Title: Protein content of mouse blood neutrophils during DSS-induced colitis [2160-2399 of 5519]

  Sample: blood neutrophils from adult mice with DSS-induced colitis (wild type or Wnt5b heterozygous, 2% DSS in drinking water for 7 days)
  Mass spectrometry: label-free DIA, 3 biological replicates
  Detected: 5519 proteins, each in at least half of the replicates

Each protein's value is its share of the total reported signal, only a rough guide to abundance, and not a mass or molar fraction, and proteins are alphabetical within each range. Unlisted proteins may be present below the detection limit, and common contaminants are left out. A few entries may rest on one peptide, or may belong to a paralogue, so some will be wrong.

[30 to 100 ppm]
  Aaas – Aladin
  Aak1 – AP2-associated protein kinase 1
  Aatk – Serine/threonine-protein kinase LMTK1
  Acad9 – Complex I assembly factor ACAD9, mitochondrial
  Acadsb – Short/branched chain specific acyl-CoA dehydrogenase, mitochondrial
  Acbd3 – Golgi resident protein GCP60
  Acox1 – Peroxisomal acyl-coenzyme A oxidase 1
  Acsl4 – Long-chain-fatty-acid--CoA ligase 4
  Akt2 – RAC-beta serine/threonine-protein kinase
  Alad – Delta-aminolevulinic acid dehydratase
  Ap1s1 – AP-1 complex subunit sigma-1A
  Ap1s2 – AP-1 complex subunit sigma-2
  Apip – Methylthioribulose-1-phosphate dehydratase
  Arap3 – Arf-GAP with Rho-GAP domain, ANK repeat and PH domain-containing protein 3
  Arhgef7 – Rho guanine nucleotide exchange factor 7
  Arl6ip1 – ADP-ribosylation factor-like protein 6-interacting protein 1
  Armt1 – Damage-control phosphatase ARMT1
  Arsa – Arylsulfatase A
  Atl3 – Atlastin-3
  Atp11a – Phospholipid-transporting ATPase IH
  Atp5mk – ATP synthase F(0) complex subunit k, mitochondrial
  B4galt1 – Beta-1,4-galactosyltransferase 1
  Babam1 – BRISC and BRCA1-A complex member 1
  Bax – Apoptosis regulator BAX
  Bcl2l13 – Bcl-2-like protein 13
  Bcl7c – B-cell CLL/lymphoma 7 protein family member C
  Brd3 – Bromodomain-containing protein 3
  Ccdc124 – Coiled-coil domain-containing protein 124
  Ccdc9 – Coiled-coil domain-containing protein 9
  Cdc40 – Pre-mRNA-processing factor 17
  Cdc42se1 – CDC42 small effector protein 1
  Cds2 – Phosphatidate cytidylyltransferase 2
  Cep250 – Centrosome-associated protein CEP250
  Cherp – Calcium homeostasis endoplasmic reticulum protein
  Chp1 – Calcineurin B homologous protein 1
  Ciapin1 – Anamorsin
  Ckap5 – Cytoskeleton-associated protein 5
  Clca1 – Calcium-activated chloride channel regulator 1
  Coasy – Bifunctional coenzyme A synthase
  Cops5 – COP9 signalosome complex subunit 5
  Cox6a1 – Cytochrome c oxidase subunit 6A1, mitochondrial
  Cpsf1 – Cleavage and polyadenylation specificity factor subunit 1
  Cpsf3 – Cleavage and polyadenylation specificity factor subunit 3
  Crot – Peroxisomal carnitine O-octanoyltransferase
  Cryzl1 – Quinone oxidoreductase-like protein 1
  Csnk1g3 – Casein kinase I isoform gamma-3
  Cstf1 – Cleavage stimulation factor subunit 1
  Cul1 – Cullin-1
  Cux1 – Homeobox protein cut-like 1
  Cwc15 – Spliceosome-associated protein CWC15 homolog
  Cyth1 – Cytohesin-1
  Dach1 – Dachshund homolog 1
  Dad1 – Dolichyl-diphosphooligosaccharide--protein glycosyltransferase subunit DAD1
  Ddx21 – Nucleolar RNA helicase 2
  Ddx42 – ATP-dependent RNA helicase DDX42
  Diaph2 – Protein diaphanous homolog 2
  Dkc1 – H/ACA ribonucleoprotein complex subunit DKC1
  Dnajc3 – DnaJ homolog subfamily C member 3
  Dnajc5 – DnaJ homolog subfamily C member 5
  Dnajc7 – DnaJ homolog subfamily C member 7
  Drap1 – Dr1-associated corepressor
  Drg1 – Developmentally-regulated GTP-binding protein 1
  Dscam – Cell adhesion molecule DSCAM
  Dynlt1 – Dynein light chain Tctex-type 1
  Eci1 – Enoyl-CoA delta isomerase 1, mitochondrial
  Ecpas – Proteasome adapter and scaffold protein ECM29
  Efl1 – Elongation factor-like GTPase 1
  Ehbp1l1 – EH domain-binding protein 1-like protein 1
  Eif1ax – Eukaryotic translation initiation factor 1A, X-chromosomal
  Eif4enif1 – Eukaryotic translation initiation factor 4E transporter
  Eif4g3 – Eukaryotic translation initiation factor 4 gamma 3
  Exoc1 – Exocyst complex component 1
  Exoc5 – Exocyst complex component 5
  Exoc7 – Exocyst complex component 7
  Exosc6 – Exosome complex component MTR3
  Fam50a – Protein FAM50A
  Fam98b – Protein FAM98B
  Fgfr1op2 – FGFR1 oncogene partner 2 homolog
  Fhod1 – FH1/FH2 domain-containing protein 1
  Fkbp8 – Peptidyl-prolyl cis-trans isomerase FKBP8
  Gatd3 – Glutamine amidotransferase-like class 1 domain-containing protein 3, mitochondrial
  Gls – Glutaminase kidney isoform, mitochondrial
  Glul – Glutamine synthetase
  Gsk3a – Glycogen synthase kinase-3 alpha
  Gvin1 – Interferon-induced very large GTPase 1
  Ifih1 – Interferon-induced helicase C domain-containing protein 1
  Ighg/Ighg2a – Ig gamma-2A chain C region, A allele
  Ipcef1 – Interactor protein for cytohesin exchange factors 1
  Itga2b – Integrin alpha-IIb
  Itprip – Inositol 1,4,5-trisphosphate receptor-interacting protein
  Ivd – Isovaleryl-CoA dehydrogenase, mitochondrial
  Kif2a – Kinesin-like protein KIF2A
  Kpna1 – Importin subunit alpha-5
  Kpna4 – Importin subunit alpha-3
  Lamtor5 – Ragulator complex protein LAMTOR5
  Lig3 – DNA ligase 3
  Lin7c – Protein lin-7 homolog C
  Lnpk – Endoplasmic reticulum junction formation protein lunapark
  Lrrc25 – Leucine-rich repeat-containing protein 25
  Lsm14a – Protein LSM14 homolog A
  Lzic – Protein LZIC
  Map4k2 – Mitogen-activated protein kinase kinase kinase kinase 2
  Map7d1 – MAP7 domain-containing protein 1
  Mapre2 – Microtubule-associated protein RP/EB family member 2
  Max – Protein max
  Mbnl3 – Muscleblind-like protein 3
  Mcam – Cell surface glycoprotein MUC18
  Mfap1a/Mfap1b – Microfibrillar-associated protein 1A
  Morc3 – MORC family CW-type zinc finger protein 3
  Mpdu1 – Mannose-P-dolichol utilization defect 1 protein
  Mrpl12 – Large ribosomal subunit protein bL12m
  Ms4a3 – Membrane-spanning 4-domains subfamily A member 3
  Msrb1 – Methionine-R-sulfoxide reductase B1
  Mta3 – Metastasis-associated protein MTA3
  Mtmr6 – Phosphatidylinositol-3,5-bisphosphate 3-phosphatase MTMR6
  Naa10 – N-alpha-acetyltransferase 10
  Nae1 – NEDD8-activating enzyme E1 regulatory subunit
  Naxd – ATP-dependent (S)-NAD(P)H-hydrate dehydratase
  Ncapd2 – Condensin complex subunit 1
  Ndufb10 – NADH dehydrogenase [ubiquinone] 1 beta subcomplex subunit 10
  Ndufc2 – NADH dehydrogenase [ubiquinone] 1 subunit C2
  Nedd9 – Enhancer of filamentation 1
  Nelfcd – Negative elongation factor D
  Nhlrc2 – NHL repeat-containing protein 2
  Nif3l1 – NIF3-like protein 1
  Nipsnap2 – Protein NipSnap homolog 2
  Nisch – Nischarin
  Nsun2 – RNA cytosine C(5)-methyltransferase NSUN2
  Nup214 – Nuclear pore complex protein Nup214
  Nup35 – Nucleoporin NUP35
  Nup54 – Nuclear pore complex protein Nup54
  Nxn – Nucleoredoxin
  Osbpl11 – Oxysterol-binding protein-related protein 11
  Paox – Peroxisomal N(1)-acetyl-spermine/spermidine oxidase
  Pbxip1 – Pre-B-cell leukemia transcription factor-interacting protein 1
  Pdap1 – 28 kDa heat- and acid-stable phosphoprotein
  Pepd – Xaa-Pro dipeptidase
  Pgm3 – Phosphoacetylglucosamine mutase
  Pgrmc2 – Membrane-associated progesterone receptor component 2
  Pik3cb – Phosphatidylinositol 4,5-bisphosphate 3-kinase catalytic subunit beta isoform
  Pin1 – Peptidyl-prolyl cis-trans isomerase NIMA-interacting 1
  Pla2g4a – Cytosolic phospholipase A2
  Plcb2 – 1-phosphatidylinositol 4,5-bisphosphate phosphodiesterase beta-2
  Plod3 – Multifunctional procollagen lysine hydroxylase and glycosyltransferase LH3
  Plrg1 – Pleiotropic regulator 1
  Pls3 – Plastin-3
  Plscr3 – Phospholipid scramblase 3
  Plxnc1 – Plexin-C1
  Poldip3 – Polymerase delta-interacting protein 3
  Polr2e – DNA-directed RNA polymerases I, II, and III subunit RPABC1
  Ppih – Peptidyl-prolyl cis-trans isomerase H
  Ppme1 – Protein phosphatase methylesterase 1
  Ppp1r21 – Protein phosphatase 1 regulatory subunit 21
  Ppp2r5c – Serine/threonine-protein phosphatase 2A 56 kDa regulatory subunit gamma isoform
  Prkd2 – Serine/threonine-protein kinase D2
  Prmt5 – Protein arginine N-methyltransferase 5
  Prorsd1 – Prolyl-tRNA synthetase associated domain-containing protein 1
  Prpf4 – U4/U6 small nuclear ribonucleoprotein Prp4
  Psen1 – Presenilin-1
  Psmg1 – Proteasome assembly chaperone 1
  Pura – Transcriptional activator protein Pur-alpha
  Rab43 – Ras-related protein Rab-43
  Rae1 – mRNA export factor
  Raf1 – RAF proto-oncogene serine/threonine-protein kinase
  Ranbp3 – Ran-binding protein 3
  Rasgrp4 – RAS guanyl-releasing protein 4
  Rassf5 – Ras association domain-containing protein 5
  Rbbp7 – Histone-binding protein RBBP7
  Rbm10 – RNA-binding protein 10
  Rbm12 – RNA-binding protein 12
  Rfc4 – Replication factor C subunit 4
  Rhob – Rho-related GTP-binding protein RhoB
  Ric8a – Chaperone Ric-8A
  Riok3 – Serine/threonine-protein kinase RIO3
  Ripk1 – Receptor-interacting serine/threonine-protein kinase 1
  Rnaseh2b – Ribonuclease H2 subunit B
  Rnaseh2c – Ribonuclease H2 subunit C
  Rnaset2a/Rnaset2b – Ribonuclease T2-A
  Rnf13 – E3 ubiquitin-protein ligase RNF13
  Rnf186 – E3 ubiquitin-protein ligase RNF186
  Rpa3 – Replication protein A 14 kDa subunit
  Rpe – Ribulose-phosphate 3-epimerase
  Rraga – Ras-related GTP-binding protein A
  Rsl1d1 – Ribosomal L1 domain-containing protein 1
  Samsn1 – SAM domain-containing protein SAMSN-1
  Sart1 – U4/U6.U5 tri-snRNP-associated protein 1
  Sbds – Ribosome maturation protein SBDS
  Scamp1 – Secretory carrier-associated membrane protein 1
  Scfd1 – Sec1 family domain-containing protein 1
  Scyl2 – SCY1-like protein 2
  Sdf2l1 – Stromal cell-derived factor 2-like protein 1
  Sec61g – Protein transport protein Sec61 subunit gamma
  Shoc2 – Leucine-rich repeat protein SHOC-2
  Sirt7 – NAD-dependent protein deacetylase sirtuin-7
  Slc3a2 – Amino acid transporter heavy chain SLC3A2
  Smarca4 – SWI/SNF-related matrix-associated actin-dependent regulator of chromatin subfamily A member 4
  Sms – Spermine synthase
  Sntb2 – Beta-2-syntrophin
  Srprb – Signal recognition particle receptor subunit beta
  Ssu72 – RNA polymerase II subunit A C-terminal domain phosphatase SSU72
  Stag2 – Cohesin subunit SA-2
  Steap4 – Metalloreductase STEAP4
  Stoml2 – Stomatin-like protein 2, mitochondrial
  Strn3 – Striatin-3
  Swap70 – Switch-associated protein 70
  Tank – TRAF family member-associated NF-kappa-B activator
  Tars3 – Threonine--tRNA ligase 2, cytoplasmic
  Tbc1d10c – Carabin
  Tbc1d8 – TBC1 domain family member 8
  Tbcd – Tubulin-specific chaperone D
  Themis2 – Protein THEMIS2
  Thop1 – Thimet oligopeptidase
  Tial1 – Nucleolysin TIAR
  Tle3 – Transducin-like enhancer protein 3
  Tlr2 – Toll-like receptor 2
  Tmed2 – Transmembrane emp24 domain-containing protein 2
  Tmed5 – Transmembrane emp24 domain-containing protein 5
  Tor4a – Torsin-4A
  Trabd – TraB domain-containing protein
  Trappc2l – Trafficking protein particle complex subunit 2-like protein
  Trappc4 – Trafficking protein particle complex subunit 4
  Treml1 – Trem-like transcript 1 protein
  Trim25 – E3 ubiquitin/ISG15 ligase TRIM25
  Trip12 – E3 ubiquitin-protein ligase TRIP12
  Trir – Telomerase RNA component interacting RNase
  Tssc4 – U5 small nuclear ribonucleoprotein TSSC4
  Tyrobp – TYRO protein tyrosine kinase-binding protein
  Uba3 – NEDD8-activating enzyme E1 catalytic subunit
  Ubqln1 – Ubiquilin-1
  Ubtf – Nucleolar transcription factor 1
  Umps – Uridine 5'-monophosphate synthase
  Ush1g – pre-mRNA splicing regulator USH1G
  Usp39 – Ubiquitin carboxyl-terminal hydrolase 39
  Vac14 – Protein VAC14 homolog
  Vamp2 – Vesicle-associated membrane protein 2
  Vps28 – Vacuolar protein sorting-associated protein 28 homolog
  Wipi1 – WD repeat domain phosphoinositide-interacting protein 1
  Xpo7 – Exportin-7
  Xrn2 – 5'-3' exoribonuclease 2
  Ykt6 – Synaptobrevin homolog YKT6